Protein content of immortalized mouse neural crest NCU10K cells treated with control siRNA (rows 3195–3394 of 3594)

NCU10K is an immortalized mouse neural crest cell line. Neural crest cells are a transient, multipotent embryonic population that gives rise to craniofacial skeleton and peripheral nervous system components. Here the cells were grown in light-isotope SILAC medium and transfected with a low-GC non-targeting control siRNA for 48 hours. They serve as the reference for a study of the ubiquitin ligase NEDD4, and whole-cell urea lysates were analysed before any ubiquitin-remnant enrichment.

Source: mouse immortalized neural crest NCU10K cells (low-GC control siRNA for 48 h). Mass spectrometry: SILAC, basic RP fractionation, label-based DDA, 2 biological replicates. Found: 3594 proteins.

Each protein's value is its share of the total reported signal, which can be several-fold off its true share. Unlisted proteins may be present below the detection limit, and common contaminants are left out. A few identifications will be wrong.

| Gene | Name | Share (ppm) | Seen in |
| --- | --- | --- | --- |
| Ssu72 | RNA polymerase II subunit A C-terminal domain phosphatase SSU72 | 5.2 | 2/2 |
| Sema3e | Semaphorin-3E | 5.2 | 2/2 |
| Vps45 | Vacuolar protein sorting-associated protein 45 | 5.2 | 2/2 |
| Pip4k2c | Phosphatidylinositol 5-phosphate 4-kinase type-2 gamma | 5.2 | 2/2 |
| Iscu | Iron-sulfur cluster assembly enzyme ISCU | 5.2 | 2/2 |
| Abraxas2 | BRISC complex subunit Abraxas 2 | 5.1 | 2/2 |
| Rab4b | Ras-related protein Rab-4B | 5.1 | 2/2 |
| Washc3 | WASH complex subunit 3 | 5.1 | 2/2 |
| Nanp | N-acylneuraminate-9-phosphatase | 5.1 | 2/2 |
| Mllt11 | Protein AF1q | 5.1 | 2/2 |
| Pja2 | E3 ubiquitin-protein ligase Praja-2 | 5.1 | 1/2 |
| Npc1 | NPC intracellular cholesterol transporter 1 | 5.1 | 2/2 |
| Galc | Galactocerebrosidase | 5 | 2/2 |
| Trappc1 | Trafficking protein particle complex subunit 1 | 5 | 2/2 |
| Golm2 | Protein GOLM2 | 5 | 2/2 |
| Ndrg1 | Protein NDRG1 | 5 | 1/2 |
| Morf4l1 | Mortality factor 4-like protein 1 | 5 | 2/2 |
| Farp2 | FERM, ARHGEF and pleckstrin domain-containing protein 2 | 5 | 2/2 |
| Rabl6 | Rab-like protein 6 | 5 | 2/2 |
| Notch2 | Neurogenic locus notch homolog protein 2 | 5 | 2/2 |
| Nedd1 | Protein NEDD1 | 5 | 2/2 |
| Pals2 | Protein PALS2 | 5 | 1/2 |
| Magt1 | Dolichyl-diphosphooligosaccharide--protein glycosyltransferase subunit MAGT1 | 5 | 1/2 |
| Pecr | Peroxisomal trans-2-enoyl-CoA reductase | 5 | 2/2 |
| Rsl24d1 | Probable ribosome biogenesis protein RLP24 | 5 | 2/2 |
| Htt | Huntingtin | 4.9 | 2/2 |
| Pi4ka | Phosphatidylinositol 4-kinase alpha | 4.9 | 2/2 |
| Gcat | 2-amino-3-ketobutyrate coenzyme A ligase, mitochondrial | 4.9 | 2/2 |
| Vps18 | Vacuolar protein sorting-associated protein 18 homolog | 4.9 | 2/2 |
| Rnf40 | E3 ubiquitin-protein ligase BRE1B | 4.9 | 2/2 |
| F10 | Coagulation factor X | 4.9 | 1/2 |
| Ints7 | Integrator complex subunit 7 | 4.9 | 2/2 |
| Otud4 | OTU domain-containing protein 4 | 4.9 | 2/2 |
| Mrpl58 | Large ribosomal subunit protein mL62 | 4.8 | 2/2 |
| Cwc27 | Spliceosome-associated protein CWC27 homolog | 4.8 | 2/2 |
| Retreg3 | Reticulophagy regulator 3 | 4.8 | 2/2 |
| Tatdn1 | Deoxyribonuclease TATDN1 | 4.8 | 2/2 |
| Fv1 | Friend virus susceptibility protein 1 | 4.8 | 2/2 |
| Pofut1 | GDP-fucose protein O-fucosyltransferase 1 | 4.8 | 2/2 |
| Fat1 | FAT atypical cadherin 1 | 4.8 | 1/2 |
| Afap1 | Actin filament-associated protein 1 | 4.8 | 2/2 |
| Prepl | Prolyl endopeptidase-like | 4.8 | 2/2 |
| Ptpn2 | Tyrosine-protein phosphatase non-receptor type 2 | 4.8 | 2/2 |
| Tapt1 | Transmembrane anterior posterior transformation protein 1 | 4.8 | 2/2 |
| Pop1 | Processing of 1, ribonuclease P/MRP family, (S. cerevisiae) | 4.8 | 2/2 |
| Tmem177 | Transmembrane protein 177 | 4.7 | 2/2 |
| Pts | 6-pyruvoyl tetrahydrobiopterin synthase | 4.7 | 2/2 |
| Scyl2 | SCY1-like protein 2 | 4.7 | 2/2 |
| Abhd11 | sn-1-specific diacylglycerol lipase ABHD11 | 4.7 | 2/2 |
| Pdpr | Pyruvate dehydrogenase phosphatase regulatory subunit, mitochondrial | 4.7 | 1/2 |
| Pgs1 | CDP-diacylglycerol--glycerol-3-phosphate 3-phosphatidyltransferase, mitochondrial | 4.7 | 2/2 |
| Mien1 | Migration and invasion enhancer 1 | 4.7 | 2/2 |
| Abhd10 | Palmitoyl-protein thioesterase ABHD10, mitochondrial | 4.7 | 2/2 |
| Pdk3 | [Pyruvate dehydrogenase (acetyl-transferring)] kinase isozyme 3, mitochondrial | 4.7 | 2/2 |
| Irf3 | Interferon regulatory factor 3 | 4.7 | 2/2 |
| Rap2c/Rap2a | Ras-related protein Rap-2c | 4.7 | 2/2 |
| Lonp2 | Lon protease homolog 2, peroxisomal | 4.7 | 2/2 |
| Fadd | FAS-associated death domain protein | 4.7 | 2/2 |
| Tm9sf1 | Transmembrane 9 superfamily member 1 | 4.7 | 2/2 |
| Ube4a | Ubiquitin conjugation factor E4 A | 4.6 | 2/2 |
| Slain2 | SLAIN motif-containing protein 2 | 4.6 | 2/2 |
| Nt5dc2 | 5'-nucleotidase domain containing 2 | 4.6 | 2/2 |
| Gtf2e2 | General transcription factor IIE subunit 2 | 4.6 | 2/2 |
| Pbk | Lymphokine-activated killer T-cell-originated protein kinase | 4.6 | 1/2 |
| Hmg20a | High mobility group protein 20A | 4.6 | 2/2 |
| Mepce | 7SK snRNA methylphosphate capping enzyme | 4.6 | 1/2 |
| Cnot8 | CCR4-NOT transcription complex subunit 8 | 4.6 | 2/2 |
| Ncaph | Condensin complex subunit 2 | 4.6 | 2/2 |
| Ppan | Suppressor of SWI4 1 homolog | 4.6 | 2/2 |
| Npepl1 | Probable aminopeptidase NPEPL1 | 4.5 | 2/2 |
| Recql | ATP-dependent DNA helicase Q1 | 4.5 | 2/2 |
| Mlst8 | Target of rapamycin complex subunit LST8 | 4.5 | 2/2 |
| Ppp2r2d | Serine/threonine-protein phosphatase 2A 55 kDa regulatory subunit B delta isoform | 4.5 | 1/2 |
| Adissp | Adipose-secreted signaling protein | 4.5 | 2/2 |
| Rabgef1 | Rab5 GDP/GTP exchange factor | 4.5 | 2/2 |
| Wdr55 | WD repeat-containing protein 55 | 4.5 | 1/2 |
| Sorbs3 | Vinexin | 4.5 | 2/2 |
| Ube2r2 | Ubiquitin-conjugating enzyme E2 R2 | 4.5 | 2/2 |
| Agfg2 | Arf-GAP domain and FG repeat-containing protein 2 | 4.5 | 2/2 |
| Prim1 | DNA primase small subunit | 4.5 | 2/2 |
| Synj1 | Synaptojanin-1 | 4.4 | 2/2 |
| Plxnb3 | Plexin-B3 | 4.4 | 2/2 |
| Col4a2 | Collagen alpha-2(IV) chain | 4.4 | 2/2 |
| Sympk | Symplekin | 4.4 | 2/2 |
| Tubb3 | Tubulin beta-3 chain | 4.4 | 2/2 |
| Ascc2 | Activating signal cointegrator 1 complex subunit 2 | 4.4 | 2/2 |
| Commd4 | COMM domain-containing protein 4 | 4.4 | 2/2 |
| Baz1b | Tyrosine-protein kinase BAZ1B | 4.4 | 1/2 |
| Dnajb6 | DnaJ homolog subfamily B member 6 | 4.4 | 2/2 |
| Uros | Uroporphyrinogen-III synthase | 4.4 | 2/2 |
| Klhl22 | Kelch-like protein 22 | 4.4 | 1/2 |
| Aagab | Alpha- and gamma-adaptin-binding protein p34 | 4.3 | 2/2 |
| Slc25a32 | Solute carrier family 25 member 32 | 4.3 | 2/2 |
| Tmtc3 | Protein O-mannosyl-transferase TMTC3 | 4.3 | 2/2 |
| Tfcp2/Ubp1 | Alpha-globin transcription factor CP2 | 4.3 | 2/2 |
| Q8VE95 | UPF0598 protein C8orf82 homolog | 4.3 | 2/2 |
| Olfml2a | Olfactomedin-like protein 2A | 4.3 | 2/2 |
| Tyw1 | S-adenosyl-L-methionine-dependent tRNA 4-demethylwyosine synthase TYW1 | 4.3 | 2/2 |
| Syne3 | Nesprin-3 | 4.3 | 1/2 |
| Cc2d1a | Coiled-coil and C2 domain-containing protein 1A | 4.3 | 1/2 |
| Mrpl9 | Large ribosomal subunit protein bL9m | 4.2 | 2/2 |
| Ccdc43 | Coiled-coil domain-containing protein 43 | 4.2 | 2/2 |
| Stx4 | Syntaxin-4 | 4.2 | 1/2 |
| Cog2 | Conserved oligomeric Golgi complex subunit 2 | 4.2 | 2/2 |
| Pik3c3 | Phosphatidylinositol 3-kinase catalytic subunit type 3 | 4.2 | 1/2 |
| Srpx2 | Sushi repeat-containing protein SRPX2 | 4.2 | 2/2 |
| Phf3 | PHD finger protein 3 | 4.2 | 2/2 |
| Ttc27 | Tetratricopeptide repeat protein 27 | 4.2 | 2/2 |
| Trabd | TraB domain-containing protein | 4.2 | 2/2 |
| Mrps16 | Small ribosomal subunit protein bS16m | 4.2 | 2/2 |
| Lpcat1 | Lysophosphatidylcholine acyltransferase 1 | 4.2 | 2/2 |
| Ptgr2 | Prostaglandin reductase 2 | 4.1 | 2/2 |
| Guf1 | Translation factor Guf1, mitochondrial | 4.1 | 1/2 |
| Irf2bp2 | Interferon regulatory factor 2-binding protein 2 | 4.1 | 2/2 |
| Lig3 | DNA ligase 3 | 4.1 | 2/2 |
| Ccdc97 | Coiled-coil domain-containing protein 97 | 4.1 | 2/2 |
| Lrrfip2 | Leucine-rich repeat flightless-interacting protein 2 | 4.1 | 2/2 |
| Lemd2 | LEM domain-containing protein 2 | 4.1 | 2/2 |
| Znfx1 | NFX1-type zinc finger-containing protein 1 | 4.1 | 2/2 |
| Aif1l | Allograft inflammatory factor 1-like | 4.1 | 2/2 |
| Gtf3c3 | General transcription factor IIIC, polypeptide 3 | 4.1 | 2/2 |
| Pmf1 | Polyamine-modulated factor 1 | 4.1 | 2/2 |
| Ube2f | NEDD8-conjugating enzyme UBE2F | 4.1 | 2/2 |
| B2m | Beta-2-microglobulin | 4 | 1/2 |
| Cd99l2 | CD99 antigen-like protein 2 | 4 | 1/2 |
| Ctc1 | CST complex subunit CTC1 | 4 | 1/2 |
| Fermt3 | Fermitin family homolog 3 | 4 | 1/2 |
| Nit1 | Deaminated glutathione amidase | 4 | 2/2 |
| Epn1 | Epsin-1 | 4 | 2/2 |
| Ap3s1 | AP-3 complex subunit sigma-1 | 4 | 1/2 |
| Camsap1 | Calmodulin-regulated spectrin-associated protein 1 | 4 | 2/2 |
| Imp4 | U3 small nucleolar ribonucleoprotein protein IMP4 | 4 | 2/2 |
| Cybc1 | Cytochrome b-245 chaperone 1 | 3.9 | 2/2 |
| Pold3 | DNA polymerase delta subunit 3 | 3.9 | 2/2 |
| Ado | 2-aminoethanethiol dioxygenase | 3.9 | 1/2 |
| Scrn3 | Secernin-3 | 3.9 | 1/2 |
| Snrnp27 | U4/U6.U5 small nuclear ribonucleoprotein 27 kDa protein | 3.9 | 1/2 |
| Gpkow | G-patch domain and KOW motifs-containing protein | 3.9 | 1/2 |
| Ddx41 | Probable ATP-dependent RNA helicase DDX41 | 3.9 | 2/2 |
| Shroom2 | Protein Shroom2 | 3.8 | 1/2 |
| Nudt14 | Uridine diphosphate glucose pyrophosphatase NUDT14 | 3.8 | 2/2 |
| Ass1 | Argininosuccinate synthase | 3.8 | 2/2 |
| Rrp1b | Ribosomal RNA processing protein 1 homolog B | 3.8 | 2/2 |
| Fbxo3 | F-box only protein 3 | 3.8 | 2/2 |
| Nfkb1 | Nuclear factor NF-kappa-B p105 subunit | 3.8 | 1/2 |
| Scaf1 | Splicing factor, arginine/serine-rich 19 | 3.8 | 1/2 |
| Gng2 | Guanine nucleotide-binding protein G(I)/G(S)/G(O) subunit gamma-2 | 3.8 | 1/2 |
| Ipo8 | Importin-8 | 3.7 | 2/2 |
| Pigt | GPI-anchor transamidase component PIGT | 3.7 | 2/2 |
| Dhx38 | Pre-mRNA-splicing factor ATP-dependent RNA helicase PRP16 | 3.7 | 2/2 |
| Fam177a1 | Protein FAM177A1 | 3.7 | 2/2 |
| Fcsk | L-fucose kinase | 3.7 | 1/2 |
| Ppil2 | RING-type E3 ubiquitin-protein ligase PPIL2 | 3.7 | 2/2 |
| Tprkb | EKC/KEOPS complex subunit Tprkb | 3.7 | 1/2 |
| Lama4 | Laminin subunit alpha-4 | 3.7 | 1/2 |
| Nol10 | Nucleolar protein 10 | 3.7 | 2/2 |
| Gfer | FAD-linked sulfhydryl oxidase ALR | 3.7 | 2/2 |
| Aven | Cell death regulator Aven | 3.7 | 1/2 |
| B4gat1 | Beta-1,4-glucuronyltransferase 1 | 3.7 | 1/2 |
| Cep43/Tagap1 | Centrosomal protein 43 | 3.6 | 2/2 |
| Uri1 | Unconventional prefoldin RPB5 interactor | 3.6 | 1/2 |
| Micu1 | Calcium uptake protein 1, mitochondrial | 3.6 | 1/2 |
| Mpp2 | MAGUK p55 subfamily member 2 | 3.6 | 2/2 |
| Zdhhc13 | Palmitoyltransferase ZDHHC13 | 3.6 | 2/2 |
| Gtf2f2 | General transcription factor IIF subunit 2 | 3.6 | 2/2 |
| Igf1 | Insulin-like growth factor 1 | 3.6 | 1/2 |
| Mycbp | c-Myc-binding protein | 3.6 | 2/2 |
| Fbxo30 | F-box only protein 30 | 3.6 | 2/2 |
| Ltbp4 | Latent-transforming growth factor beta-binding protein 4 | 3.6 | 1/2 |
| Cers5 | Ceramide synthase 5 | 3.6 | 2/2 |
| Coq6 | Ubiquinone biosynthesis monooxygenase COQ6, mitochondrial | 3.6 | 1/2 |
| Hells | Lymphocyte-specific helicase | 3.6 | 2/2 |
| Heatr5b | HEAT repeat-containing protein 5B | 3.5 | 2/2 |
| Gorasp1 | Golgi reassembly-stacking protein 1 | 3.5 | 2/2 |
| Nipsnap1 | Protein NipSnap homolog 1 | 3.5 | 2/2 |
| Dnajc13 | DnaJ heat shock protein family (Hsp40) member C13 | 3.5 | 2/2 |
| Noc2l | Nucleolar complex protein 2 homolog | 3.5 | 1/2 |
| Dera | Deoxyribose-phosphate aldolase | 3.5 | 1/2 |
| Lipt1 | Lipoyl amidotransferase LIPT1, mitochondrial | 3.5 | 2/2 |
| Necap2 | Adaptin ear-binding coat-associated protein 2 | 3.5 | 2/2 |
| Ccnh | Cyclin-H | 3.5 | 2/2 |
| Kidins220 | Kinase D-interacting substrate of 220 kDa | 3.5 | 2/2 |
| Htatip2 | Protein HTATIP2 | 3.5 | 2/2 |
| Arfgef2/Arfgef1 | Brefeldin A-inhibited guanine nucleotide-exchange protein 2 | 3.5 | 1/2 |
| Sntb2 | Beta-2-syntrophin | 3.4 | 2/2 |
| Cxxc1 | CXXC-type zinc finger protein 1 | 3.4 | 2/2 |
| Dab2 | Disabled homolog 2 | 3.4 | 1/2 |
| C1qtnf6 | Complement C1q tumor necrosis factor-related protein 6 | 3.4 | 1/2 |
| Focad | Focadhesin | 3.4 | 1/2 |
| Bdh1 | D-beta-hydroxybutyrate dehydrogenase, mitochondrial | 3.4 | 1/2 |
| Suz12 | Polycomb protein Suz12 | 3.4 | 2/2 |
| Chchd1 | Small ribosomal subunit protein mS37 | 3.4 | 1/2 |
| Gnb4 | Guanine nucleotide-binding protein subunit beta-4 | 3.4 | 2/2 |
| Nol11 | Nucleolar protein 11 | 3.4 | 2/2 |
| Tax1bp1 | Tax1-binding protein 1 homolog | 3.4 | 1/2 |
| Sgpp1 | Sphingosine-1-phosphate phosphatase 1 | 3.4 | 2/2 |
| Vrk1 | Serine/threonine-protein kinase VRK1 | 3.4 | 2/2 |
| Cnot4 | CCR4-NOT transcription complex subunit 4 | 3.3 | 2/2 |
| Rgs10 | Regulator of G-protein signaling 10 | 3.3 | 2/2 |
| Mad1l1 | Mitotic spindle assembly checkpoint protein MAD1 | 3.3 | 1/2 |